== TG 14:0_15:1_16:1 ==

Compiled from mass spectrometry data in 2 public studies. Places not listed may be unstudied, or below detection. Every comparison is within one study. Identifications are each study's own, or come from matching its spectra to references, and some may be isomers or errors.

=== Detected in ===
head (Drosophila melanogaster) [1 study]
liver (Mus musculus) [1 study]
liver tumor (Mus musculus) [1 study]